Homo sapiens RXRB Retinoic acid receptor RXR-beta (entries 1 to 159 of 318)

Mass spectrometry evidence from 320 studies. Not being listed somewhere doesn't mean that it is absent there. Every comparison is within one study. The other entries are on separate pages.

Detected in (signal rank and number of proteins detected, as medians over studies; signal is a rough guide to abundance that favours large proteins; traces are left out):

- hCMEC/D3 cells — rank 640 of 3200 (1 study)
- LP-1 cells — rank 1300 of 8100 (1 study)
- OPM-2 cells — rank 1400 of 8100 (1 study)
- pancreatic duct-like organoids — rank 1000 of 3900 (1 study)
- D283 Med cells — rank 2000 of 9600 (1 study)
- pancreatic stellate cells — rank 1400 of 4200 (1 study)
- THP-1 macrophages (Homo sapiens with Vaccinia virus) — rank 1800 of 7200 (1 study)
- K029A cells — rank 2000 of 6600 (1 study)
- urothelial cells (Homo sapiens with BK polyomavirus) — rank 2200 of 7500 (1 study)
- chorionic villi — rank 1000 of 1500 (1 study)
- urothelial cells — rank 2300 of 7500 (1 study)
- fibroblasts (Homo sapiens with Human betaherpesvirus 5) — rank 2300 of 6900 (1 study)
- LM2 cells — rank 2400 of 7400 (1 study)
- THP-1 macrophages — rank 2300 of 6300 (2 studies, 1300 to 3200)
- Merkel cell carcinoma xenograft tumor (Homo sapiens with Mus musculus) — rank 3000 of 11000 (1 study)
- IMR-90 cells — rank 2600 of 7500 (1 study)
- patient-derived tumoroids — rank 2500 of 6600 (1 study)
- renal proximal tubular epithelial cells — rank 2700 of 7500 (1 study)
- MFM223 and MDA-MB-231 cells — rank 2600 of 6900 (1 study)
- OECM-1 cells — rank 2700 of 6700 (1 study)
- renal proximal tubular epithelial cells (Homo sapiens with BK polyomavirus) — rank 2900 of 7500 (1 study)
- 1321N1 cells — rank 3500 of 11000 (1 study)
- ES-2 cells — rank 2300 of 4800 (1 study)
- Caco-2 cells — rank 2900 of 7100 (2 studies, 1200 to 4600)
- HFFF-TERT fibroblasts — rank 2900 of 6900 (2 studies, 2700 to 3000)
- SW1463 cells — rank 3200 of 8600 (1 study)
- mesangial cells — rank 2900 of 6800 (1 study)
- skin tumor — rank 2800 of 6500 (1 study)
- Hs 578T cells — rank 2700 of 5800 (1 study)
- ARPE-19 cells — rank 3000 of 6600 (2 studies, 1900 to 4000)
- NCI-H660 cells — rank 3600 of 9500 (1 study)
- HFFF-TERT fibroblasts (Homo sapiens with Vaccinia virus) — rank 3100 of 6900 (2 studies)
- OCI cells — rank 2000 of 2900 (1 study)
- OVSAHO cells — rank 2600 of 5000 (1 study)
- KYSE-270 cells — rank 3500 of 8300 (1 study)
- HT-29 cells — rank 3700 of 9100 (3 studies, 2000 to 4300)
- CaOV3 cells — rank 2800 of 5000 (1 study)
- RC-K8 cells — rank 3500 of 7800 (1 study)
- TEX cells — rank 3200 of 6800 (1 study)
- EOL-1 cells — rank 3000 of 5900 (1 study)
- iPSC-derived microglia — rank 3200 of 6500 (1 study)
- H441 cells — rank 3500 of 7700 (2 studies, 3400 to 3600)
- JJN-3 cells — rank 3700 of 8400 (1 study)
- trophectoderm-like cells — rank 3800 of 8600 (1 study)
- glioblastoma stem cells — rank 2400 of 3400 (1 study)
- LS180 cells — rank 4200 of 11000 (1 study)
- Ishikawa cells — rank 3300 of 6800 (1 study)
- MIA PaCa-2 cells — rank 3600 of 7700 (2 studies, 3500 to 3700)
- dentate gyrus — rank 2900 of 4900 (1 study)
- HaCaT cells — rank 3800 of 8400 (3 studies, 3600 to 3800)
- Jurkat cells — rank 3600 of 7500 (8 studies, middle half 3300 to 3800)
- HAP1 cells — rank 3500 of 7100 (3 studies, 3500 to 5000)
- medulloblastoma tumor — rank 3800 of 8300 (1 study)
- CHME3 cells — rank 2600 of 3800 (1 study)
- TIG-3 cells — rank 3400 of 6700 (1 study)
- NALM-6 cells — rank 3800 of 8100 (1 study)
- neurons — rank 3200 of 5800 (1 study)
- SUM159PT cells — rank 3400 of 6400 (3 studies, 2800 to 3800)
- PSN1 cells — rank 4000 of 8900 (1 study)
- iPSC-derived dopaminergic neurons — rank 4000 of 8800 (1 study)
- SU.86.86 cells — rank 3800 of 7900 (1 study)
- A673 cells — rank 3400 of 6300 (1 study)
- Calu-3 cells — rank 3700 of 7400 (2 studies, 3600 to 3800)
- HPAC cells — rank 3400 of 6100 (1 study)
- double-positive cells — rank 3300 of 5800 (1 study)
- MM.1S cells — rank 3800 of 7600 (2 studies, 3200 to 4400)
- T2 cells — rank 3000 of 4700 (1 study)
- A375 cells — rank 3400 of 6200 (5 studies, 2700 to 4000)
- pancreas — rank 3400 of 6200 (1 study)
- synovial membrane — rank 3600 of 7000 (1 study)
- IGROV1 cells — rank 3100 of 5200 (1 study)
- HFFF-TERT fibroblasts (Homo sapiens with human cytomegalovirus) — rank 3300 of 5800 (1 study)
- NCI-H929 cells — rank 4000 of 8500 (1 study)
- Calu-3 cells (Homo sapiens with Severe acute respiratory syndrome coronavirus 2) — rank 3800 of 7400 (3 studies, 3700 to 4000)
- KURAMOCHI cells — rank 3100 of 5100 (1 study)
- THP-1 cells — rank 3400 of 6100 (7 studies, 2900 to 4000)
- KBM-7 cells — rank 3800 of 7500 (1 study)
- SaOS-2 cells — rank 3200 of 5400 (2 studies, 1700 to 4800)
- T47D cells — rank 3200 of 5300 (2 studies, 2700 to 3700)
- SK-OV-3 cells — rank 3100 of 4900 (1 study)
- pancreatic islets — rank 3700 of 6900 (1 study)
- Ewing sarcoma xenograft tumors (Homo sapiens with Mus musculus) — rank 3300 of 5600 (1 study)
- SH-SY5Y cells — rank 4000 of 8000 (8 studies, middle half 3800 to 4800)
- SKM-1 cells — rank 3500 of 6000 (1 study)
- U2OS cells — rank 3900 of 7600 (7 studies, 2800 to 4800)
- DLD-1 cells — rank 4300 of 8900 (3 studies, 4200 to 4300)
- HL-60 cells — rank 3400 of 5500 (2 studies, 3000 to 3700)
- A549 cells (Homo sapiens with Simian adenovirus Y25 with Severe acute respiratory syndrome coronavirus 2) — rank 3600 of 6400 (1 study)
- COR-L24 cells — rank 4200 of 8500 (1 study)
- VCaP cells — rank 3600 of 6300 (2 studies, 2900 to 4300)
- KMS-34 cells — rank 3100 of 4700 (1 study)
- dermal fibroblasts — rank 3500 of 5900 (1 study)
- glioma stem cells — rank 4300 of 8500 (2 studies, 3500 to 5100)
- UM-UC-3 cells — rank 3300 of 5200 (1 study)
- lymphoma cell lines — rank 4400 of 9100 (1 study)
- MDA-MB-231 cells — rank 3700 of 6200 (13 studies, middle half 2900 to 3900)
- SK-MEL-147 cells — rank 4200 of 8000 (1 study)
- HT-1080 cells — rank 4200 of 8200 (3 studies, 2800 to 4300)
- ML-2 cells — rank 3500 of 5800 (1 study)
- HEK293T cells — rank 4000 of 7500 (14 studies, middle half 3700 to 4800)
- KG-1 cells — rank 3600 of 6000 (1 study)
- luminal progenitor cells — rank 3600 of 5800 (1 study)
- HCT116 cells — rank 4100 of 7800 (9 studies, middle half 3600 to 4900)
- colon organoids — rank 4000 of 7500 (1 study)
- OVCAR-3 cells — rank 4400 of 8700 (2 studies, 3700 to 5100)
- QBI-293 cells — rank 3900 of 7000 (1 study)
- mammary xenograft tumor (Homo sapiens with Mus musculus) — rank 4200 of 8100 (1 study)
- HMy2.C1R cells — rank 4100 of 7700 (1 study)
- cultured cancer cells — rank 4300 of 8300 (1 study)
- MOLM-13 cells — rank 4100 of 7600 (2 studies, 3600 to 4600)
- BT-549 cells — rank 3300 of 4800 (1 study)
- OVCAR-8 cells — rank 3700 of 6000 (1 study)
- lung adenocarcinoma cells — rank 4000 of 7100 (2 studies, 2300 to 5700)
- K562 cells — rank 4200 of 7700 (8 studies, middle half 4000 to 4500)
- Ewing sarcoma cells — rank 4100 of 7300 (1 study)
- OCI-Ly1 cells — rank 4200 of 7900 (1 study)
- ovarian tumor — rank 4500 of 8900 (1 study)
- fibroblasts — rank 4100 of 7300 (3 studies, 2400 to 4700)
- medulloblastoma — rank 4200 of 7700 (2 studies, 3800 to 4600)
- PC-3 cells — rank 4100 of 7200 (4 studies, 3700 to 5200)
- H460 cells — rank 3900 of 6500 (1 study)
- BT-474 cells — rank 3800 of 6100 (3 studies, 2600 to 4900)
- LX-2 cells — rank 4100 of 7300 (2 studies, 4000 to 4300)
- MV4-11 cells — rank 4100 of 7000 (4 studies, 3700 to 4200)
- exocrine pancreas — rank 4000 of 6700 (1 study)
- OCI-AML3 cells — rank 3800 of 6000 (1 study)
- HFFF-TERT fibroblasts (Homo sapiens with Human betaherpesvirus 5) — rank 4100 of 7000 (2 studies, 3300 to 4800)
- gastric cancer cell lines — rank 4200 of 7500 (1 study)
- PLB-985 cells — rank 3700 of 5900 (1 study)
- MCF-7 cells — rank 4300 of 7600 (7 studies, 3900 to 5300)
- Ramos cells — rank 4000 of 6700 (2 studies, 3400 to 4600)
- melanoma — rank 4200 of 7400 (2 studies, 3300 to 5100)
- AC16 cells — rank 3900 of 6500 (2 studies, 3800 to 4100)
- RKO cells — rank 4100 of 7100 (4 studies, 3200 to 4900)
- MDA-MB-468 cells — rank 4600 of 8800 (2 studies, 4300 to 4900)
- MOLT-4 cells — rank 3700 of 5600 (2 studies, 3400 to 3900)
- A549 cells — rank 4400 of 8000 (9 studies, middle half 4200 to 4900)
- SCaBER cells — rank 3600 of 5400 (1 study)
- iPSC-derived astrocytes (Homo sapiens with JC polyomavirus) — rank 4300 of 7600 (1 study)
- iPSC-derived retinal pigment epithelium — rank 4300 of 7600 (1 study)
- DAOY cells — rank 4100 of 7000 (1 study)
- CD34+ hematopoietic stem/progenitor cells — rank 4100 of 7000 (1 study)
- colorectal cancer organoids — rank 3900 of 6300 (2 studies, 3800 to 4100)
- RPMI-8226 cells — rank 3900 of 6200 (2 studies, 3300 to 4500)
- brain — rank 3900 of 6300 (1 study)
- Flp-In T-REx 293 cells — rank 4500 of 8300 (1 study)
- soleus muscle — rank 3800 of 5800 (1 study)
- breast tumor — rank 4100 of 6700 (1 study)
- A549-hACE2 cells — rank 4100 of 6700 (1 study)
- HaCaT cells (Homo sapiens with Human alphaherpesvirus 1) — rank 3800 of 5800 (1 study)
- hTERT RPE-1 cells — rank 4400 of 7800 (2 studies, 4200 to 4600)
- Hep3B2.1-7 cells — rank 4100 of 6600 (1 study)
- iPSC-derived cardiomyocytes — rank 5200 of 11000 (1 study)
- OCI-AML5 cells — rank 3800 of 5900 (1 study)
- prostate cancer cells — rank 4900 of 9600 (1 study)
- TT cells — rank 4500 of 8100 (1 study)
- SIG-M5 cells — rank 3900 of 5800 (1 study)
- cancer cell lines — rank 4200 of 6900 (2 studies, 3900 to 4600)
- SW1990 cells — rank 4200 of 7000 (1 study)